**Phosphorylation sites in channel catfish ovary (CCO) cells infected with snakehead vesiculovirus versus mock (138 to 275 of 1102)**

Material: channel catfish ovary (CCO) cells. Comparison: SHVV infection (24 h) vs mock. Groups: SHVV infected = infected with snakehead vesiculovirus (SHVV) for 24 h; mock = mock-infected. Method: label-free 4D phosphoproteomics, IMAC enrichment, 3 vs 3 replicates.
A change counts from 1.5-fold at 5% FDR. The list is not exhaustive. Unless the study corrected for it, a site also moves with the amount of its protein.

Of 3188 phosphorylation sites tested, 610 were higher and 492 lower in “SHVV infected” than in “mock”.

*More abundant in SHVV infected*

| gene | site | accession | name | fold change | same direction in |
| --- | --- | --- | --- | --- | --- |
| clip1 | S290 | A0A2D0PNF8 | CAP-Gly domain-containing linker protein 1 isoform X3 | 4× | 3/3 |
| kiaa1109 | T3915 | A0A2D0QLY1 | uncharacterized protein KIAA1109 homolog isoform X10 | 4× | 3/3 |
| uba1 | S816 | A0A2D0SJC5 | ubiquitin-like modifier-activating enzyme 1 | 4× | 3/3 |
| LOC108271114 | S156 | A0A2D0RUN5 | cold-inducible RNA-binding protein B-like isoform X1 | 4× | 2/2 |
| chaf1b | S536 | A0A2D0R3C4 | chromatin assembly factor 1 subunit B | 4× | 3/3 |
| wdr43 | S429 | A0A2D0RLV1 | WD repeat-containing protein 43 | 3.9× | 3/3 |
| med14 | S1069 | A0A2D0R4C0 | Mediator of RNA polymerase II transcription subunit 14 | 3.9× | 2/2 |
| mtor | S552 | A0A2D0QW03 | Serine/threonine-protein kinase TOR | 3.9× | 3/3 |
| tns3 | S487 | A0A2D0RCC9 | tensin-3 isoform X1 | 3.9× | 3/3 |
| trip12 | S12 | W5UBF2 | E3 ubiquitin-protein ligase TRIP12 | 3.9× | 3/3 |
| palld | S441 | A0A2D0PYM0 | palladin isoform X4 | 3.9× | 3/3 |
| LOC108265984 | S275 | A0A2D0R1F9 | phospholipid phosphatase 1-like | 3.9× | 3/3 |
| LOC100305075 | S247 | A0A2D0S324 | tropomyosin alpha-4 chain isoform X12 | 3.9× | 3/3 |
| LOC108254956 | T317 | A0A2D0PHS5 | eukaryotic translation initiation factor 4 gamma 3-like isoform X7 | 3.9× | 3/3 |
| tln1 | S425 | A0A2D0SPD6 | talin-1 isoform X2 | 3.8× | 3/3 |
| safb2 | S328 | A0A2D0RSM6 | scaffold attachment factor B2 isoform X2 | 3.8× | 2/2 |
| LOC108272611 | S643 | A0A2D0S1I6 | ATP-dependent RNA helicase DDX3X-like isoform X5 | 3.8× | 3/3 |
| cdk1 | T161 | A0A2D0RJT0 | cyclin-dependent kinase 1 isoform X1 | 3.8× | 3/3 |
| prkdc | S2647 | A0A2D0RD16 | DNA-dependent protein kinase catalytic subunit | 3.8× | 3/3 |
| efnb2 | Y266 | A0A2D0R3W8 | ephrin-B2 isoform X2 | 3.7× | 3/3 |
| copa | S173 | A0A2D0RAX9 | Coatomer subunit alpha | 3.7× | 3/3 |
| gps1 | S470 | A0A2D0Q7J4 | COP9 signalosome complex subunit 1 | 3.7× | 3/3 |
| nup153 | S211 | A0A2D0PWG3 | nuclear pore complex protein Nup153 isoform X2 | 3.7× | 3/3 |
| kif23 | S777 | A0A2D0QUX6 | Kinesin-like protein | 3.7× | 3/3 |
| LOC108256430 | S152 | A0A2D0PS06 | polymerase I and transcript release factor-like | 3.6× | 3/3 |
| LOC108274727 | S351 | A0A2D0SCQ9 | sorting nexin-1-like isoform X1 | 3.6× | 3/3 |
| LOC108265610 | S245 | A0A2D0QZ11 | tight junction protein ZO-2-like isoform X2 | 3.6× | 3/3 |
| prpf40a | S832 | A0A2D0R4H1 | pre-mRNA-processing factor 40 homolog A isoform X3 | 3.6× | 2/2 |
| leo1 | S237 | A0A2D0QT88 | RNA polymerase-associated protein LEO1 | 3.6× | 3/3 |
| ythdc1 | S630 | A0A2D0QAY0 | YTH domain-containing protein 1 isoform X1 | 3.6× | 3/3 |
| macf1 | S3427 | A0A2D0PU24 | microtubule-actin cross-linking factor 1 | 3.5× | 2/2 |
| Cdc42bpb | S1646 | W5UGC5 | Serine/threonine-protein kinase MRCK beta | 3.5× | 3/3 |
| ankrd27 | S418 | A0A2D0SFC7 | ankyrin repeat domain-containing protein 27 | 3.5× | 3/3 |
| sec62 | S354 | A0A2D0R8T9 | translocation protein SEC62 | 3.5× | 3/3 |
| mphosph10 | S198 | A0A2D0Q7B1 | U3 small nucleolar ribonucleoprotein protein MPP10 | 3.4× | 3/3 |
| nedd1 | S392 | A0A2D0RJG0 | protein NEDD1 isoform X4 | 3.4× | 3/3 |
| dock7 | S908 | A0A2D0RXJ6 | dedicator of cytokinesis protein 7 isoform X12 | 3.4× | 2/2 |
| LOC108274196 | S131 | A0A2D0SAC9 | TOM1-like protein 2 isoform X3 | 3.4× | 3/3 |
| anln | S300 | A0A2D0PYT6 | actin-binding protein anillin isoform X7 | 3.4× | 3/3 |
| LOC108269267 | S534 | A0A2D0RJ06 | E3 ubiquitin protein ligase | 3.3× | 3/3 |
| srrm1 | S645 | A0A2D0RNE5 | serine/arginine repetitive matrix protein 1 | 3.3× | 3/3 |
| LOC108268683 | S252 | A0A2D0RGK8 | large neutral amino acids transporter small subunit 3-like | 3.3× | 3/3 |
| LOC108276396 | T213 | A0A2D0SLE3 | proteasomal ubiquitin receptor ADRM1-like isoform X2 | 3.3× | 3/3 |
| cep170 | S884 | A0A2D0QMU2 | centrosomal protein of 170 kDa isoform X11 | 3.3× | 3/3 |
| osbpl11 | S13 | A0A2D0R562 | Oxysterol-binding protein | 3.3× | 3/3 |
| arhgef7 | S442 | A0A2D0Q487 | rho guanine nucleotide exchange factor 7 isoform X3 | 3.2× | 3/3 |
| sec16a | S1893 | A0A2D0SYV9 | Protein transport protein sec16 | 3.2× | 3/3 |
| LOC108257814 | S487 | A0A2D0Q1X7 | Serine/threonine protein phosphatase 2A regulatory subunit | 3.2× | 3/3 |
| LOC108278381 | S169 | A0A2D0SY22 | arfaptin-2-like isoform X6 | 3.2× | 3/3 |
| cdk16 | S147 | A0A2D0QXE0 | cyclin-dependent kinase 16 isoform X1 | 3.2× | 3/3 |
| msh6 | S26 | A0A2D0QMY1 | DNA mismatch repair protein | 3.2× | 2/2 |
| uba2 | S295 | W5UC18 | SUMO-activating enzyme subunit 2 | 3.1× | 3/3 |
| LOC108275784 | S130 | A0A2D0SHR7 | emerin-like isoform X3 | 3.1× | 3/3 |
| cit | S1379 | A0A2D0QD00 | citron Rho-interacting kinase isoform X3 | 3.1× | 3/3 |
| rif1 | S1217 | A0A2D0R3U2 | telomere-associated protein RIF1 | 3.1× | 3/3 |
| LOC108280982 | S1192 | A0A2D0TAS8 | eukaryotic translation initiation factor 4 gamma 1-like | 3.1× | 3/3 |
| Kif5b | S929 | W5UD21 | Kinesin-like protein | 3.1× | 3/3 |
| ptpn12 | S471 | A0A2D0SDP0 | Tyrosine-protein phosphatase non-receptor type 12 | 3.1× | 3/3 |
| mapk1 | Y202 | A0A2D0PN84 | Mitogen-activated protein kinase | 3.1× | 3/3 |
| znf292 | S804 | A0A2D0RLM3 | zinc finger protein 292 | 3.1× | 2/2 |
| LOC108274116 | S149 | A0A2D0SB98 | zinc finger CCCH domain-containing protein 7B-like isoform X3 | 3.1× | 2/2 |
| arfgap1 | S328 | A0A2D0PIB9 | ADP-ribosylation factor GTPase-activating protein 1 isoform X3 | 3.1× | 3/3 |
| LOC108271000 | S242 | A0A2D0RUI4 | elongation factor 2 | 3.1× | 3/3 |
| ppp1r12a | S989 | A0A2D0T2U8 | Protein phosphatase 1 regulatory subunit | 3.1× | 3/3 |
| trrap | S2044 | A0A2D0S958 | transformation/transcription domain-associated protein isoform X2 | 3.1× | 3/3 |
| zfand2a | S84 | A0A2D0PZ25 | AN1-type zinc finger protein 2A isoform X4 | 3.1× | 3/3 |
| LOC108276927 | S569 | A0A2D0SPV6 | Kinesin-like protein | 3× | 3/3 |
| SSRG | S11 | E3TDV5 | Translocon-associated protein subunit gamma | 3× | 3/3 |
| Dap | S51 | W5UJD1 | Death-associated protein 1 | 3× | 3/3 |

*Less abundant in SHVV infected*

| gene name | site | accession | description | fold change | same direction in |
| --- | --- | --- | --- | --- | --- |
| ssh1 | S9 | A0A2D0PNP2 | protein phosphatase Slingshot homolog 1 isoform X1 | 2.8× | 2/2 |
| TAB3 | S375 | W5UDP6 | TGF-beta-activated kinase 1 and MAP3K7-binding protein 3 | 2.8× | 3/3 |
| LOC108276728 | S278 | A0A2D0SN05 | CAP-Gly domain-containing linker protein 1-like isoform X3 | 2.8× | 2/2 |
| LOC108278867 | T267 | A0A2D0SZR9 | ras and Rab interactor 2-like | 2.7× | 3/3 |
| kif1c | S673 | A0A2D0SHX5 | A0A2D0QE37 kinesin-like protein KIF1C | 2.7× | 3/3 |
| dnajc14 | S553 | A0A2D0PMU4 | dnaJ homolog subfamily C member 14 | 2.7× | 2/2 |
| tgfb1i1 | S100 | A0A2D0S8P1 | transforming growth factor beta-1-induced transcript 1 protein isoform X1 | 2.7× | 2/2 |
| arhgap29 | S431 | A0A2D0RC64 | rho GTPase-activating protein 29 isoform X2 | 2.7× | 3/3 |
| huwe1 | S1119 | A0A2D0SII2 | E3 ubiquitin-protein ligase HUWE1 isoform X10 | 2.7× | 3/3 |
| atp2b4 | S1178 | A0A2D0PKB6 | Calcium-transporting ATPase | 2.7× | 2/2 |
| LOC108275095 | S164 | A0A2D0SFC5 | A0A2D0SEM7 hepatoma-derived growth factor-related protein 2-like isoform X6 | 2.7× | 3/3 |
| ndrg4 | S317 | A0A2D0RIY5 | protein NDRG4 isoform X6 | 2.7× | 2/2 |
| LOC108270253 | S194 | A0A2D0RP05 | Molybdopterin molybdenumtransferase | 2.7× | 2/2 |
| pcf11 | S818 | A0A2D0SZI1 | pre-mRNA cleavage complex 2 protein Pcf11 | 2.6× | 3/3 |
| camta1 | S1721 | A0A2D0PIC1 | calmodulin-binding transcription activator 1 isoform X6 | 2.6× | 3/3 |
| ulk1 | S527 | A0A2D0T0B7 | serine/threonine-protein kinase ULK1 isoform X4 | 2.6× | 3/3 |
| LOC108258933 | S17 | A0A2D0Q7W6 | paraspeckle component 1-like isoform X4 | 2.6× | 2/2 |
| WWTR1 | S116 | W5UBN3 | WW domain-containing transcription regulator protein 1 | 2.6× | 3/3 |
| cnot2 | S151 | A0A2D0T682 | CCR4-NOT transcription complex subunit 2 | 2.6× | 3/3 |
| gigyf2 | S28 | A0A2D0T8S5 | PERQ amino acid-rich with GYF domain-containing protein 2 isoform X2 | 2.6× | 3/3 |
| LOC108278234 | S203 | A0A2D0SW74 | serine/arginine-rich splicing factor 1A | 2.6× | 3/3 |
| prrc2a | T422 | A0A2D0S2D5 | protein PRRC2A isoform X2 | 2.6× | 2/2 |
| LOC108272722 | S561 | A0A2D0S2A0 | AT-rich interactive domain-containing protein 1A-like | 2.6× | 2/2 |
| bud13 | S163 | A0A2D0T265 | BUD13 homolog isoform X2 | 2.6× | 3/3 |
| UPF1 | S1078 | W5UKX5 | regulator of nonsense transcripts 1 | 2.6× | 3/3 |
| LOC108276728 | S316 | A0A2D0SN05 | CAP-Gly domain-containing linker protein 1-like isoform X3 | 2.5× | 3/3 |
| LOC108256770 | S321 | A0A2D0PTY0 | influenza virus NS1A-binding protein homolog A-like | 2.5× | 3/3 |
| ccnl1 | S214 | A0A2D0QUR5 | cyclin-L1 isoform X2 | 2.5× | 3/3 |
| LOC108255777 | S341 | A0A2D0PLJ3 | drebrin-like protein B isoform X2 | 2.5× | 3/3 |
| itsn1 | S649 | A0A2D0Q3F1 | intersectin-1 isoform X3 | 2.5× | 3/3 |
| LOC108265808 | S5355 | A0A2D0R0D2 | obscurin-like isoform X6 | 2.5× | 2/2 |
| itsn1 | S904 | A0A2D0Q3F1 | intersectin-1 isoform X3 | 2.5× | 2/2 |
| LOC108268571 | S319 | A0A2D0REX0 | LIM and calponin homology domains-containing protein 1-like isoform X9 | 2.5× | 2/2 |
| mex3a | S437 | A0A2D0PNT3 | RNA-binding protein MEX3A | 2.5× | 3/3 |
| rtn4 | S462 | A0A2D0QG50 | Reticulon | 2.5× | 3/3 |
| LOC108272033 | S489 | A0A2D0RYN0 | solute carrier family 2, facilitated glucose transporter member 1-like | 2.5× | 3/3 |
| PSME1 | S7 | E3TG63 | Proteasome activator complex subunit 1 | 2.5× | 2/2 |
| eif4enif1 | S669 | A0A2D0RZ81 | eukaryotic translation initiation factor 4E transporter isoform X1 | 2.5× | 2/2 |
| fcho2 | S512 | A0A2D0QDP6 | F-BAR domain only protein 2 isoform X5 | 2.5× | 3/3 |
| plpp2 | S241 | A0A2D0TA55 | phospholipid phosphatase 2 | 2.4× | 3/3 |
| nfic | S356 | A0A2D0QVN7 | Nuclear factor 1 | 2.4× | 3/3 |
| LOC108254861 | Y344 | A0A2D0PIK5 | homeodomain-interacting protein kinase 1-like isoform X4 | 2.4× | 3/3 |
| sf3b1 | T323 | A0A2D0R2M8 | splicing factor 3B subunit 1 isoform X1 | 2.4× | 2/2 |
| dlg5 | S1037 | A0A2D0QLW0 | disks large homolog 5 isoform X5 | 2.4× | 2/2 |
| eif4g2 | T557 | A0A2D0RR06 | eukaryotic translation initiation factor 4 gamma 2 | 2.4× | 3/3 |
| rbm25 | S644 | A0A2D0PZP2 | RNA-binding protein 25 | 2.4× | 2/2 |
| smn1 | S53 | A0A2D0PKZ0 | survival motor neuron protein 1 isoform X1 | 2.4× | 3/3 |
| rnf10 | S398 | A0A2D0QYW1 | RING finger protein 10 | 2.4× | 2/2 |
| LOC108272684 | S978 | A0A2D0S1Z8 | Histone-lysine N-methyltransferase | 2.4× | 3/3 |
| ahnak | S157 | A0A2D0REU4 | neuroblast differentiation-associated protein AHNAK | 2.4× | 3/3 |
| iws1 | S212 | A0A2D0T8W9 | protein IWS1 homolog | 2.4× | 3/3 |
| ccnl1 | S323 | A0A2D0QUR5 | cyclin-L1 isoform X2 | 2.3× | 3/3 |
| mex3b | S139 | A0A2D0T7Z6 | A0A2D0RVI3 RNA-binding protein MEX3B | 2.3× | 3/3 |
| vangl1 | S344 | A0A2D0Q5H4 | Vang-like protein | 2.3× | 3/3 |
| trappc12 | S228 | A0A2D0RMJ7 | trafficking protein particle complex subunit 12 isoform X2 | 2.3× | 3/3 |
| trappc8 | S1224 | A0A2D0PZ24 | trafficking protein particle complex subunit 8 isoform X3 | 2.3× | 2/2 |
| LOC108267949 | S304 | A0A2D0RBX3 | apoptotic chromatin condensation inducer in the nucleus-like | 2.3× | 2/2 |
| LOC108256925 | S4240 | A0A2D0PUK2 | plectin-like isoform X15 | 2.3× | 2/2 |
| ctage5 | S785 | A0A2D0RLU1 | cTAGE family member 5 isoform X4 | 2.3× | 2/2 |
| tfap4 | S64 | A0A2D0Q1Y1 | transcription factor AP-4 isoform X4 | 2.3× | 2/2 |
| smn1 | S56 | A0A2D0PKZ0 | survival motor neuron protein 1 isoform X1 | 2.3× | 3/3 |
| zc3h18 | S191 | W5UK10 | Zinc finger CCCH domain-containing protein 18 | 2.3× | 2/2 |
| ccnl1 | S221 | A0A2D0QUR5 | cyclin-L1 isoform X2 | 2.2× | 3/3 |
| LOC108259308 | S192 | A0A2D0Q9V8 | plakophilin-3-like | 2.2× | 3/3 |
| tp53bp1 | S57 | A0A2D0Q788 | tumor suppressor p53-binding protein 1 isoform X5 | 2.2× | 2/2 |
| apbb1ip | S440 | A0A2D0S2R2 | amyloid beta A4 precursor protein-binding family B member 1-interacting protein | 2.2× | 2/2 |
| ctage5 | S670 | A0A2D0RLU1 | cTAGE family member 5 isoform X4 | 2.2× | 3/3 |
| zcchc8 | T459 | A0A2D0PM74 | zinc finger CCHC domain-containing protein 8 | 2.2× | 3/3 |
| LOC108254705 | S311 | A0A2D0PHZ0 | msx2-interacting protein-like isoform X2 | 2.2× | 2/2 |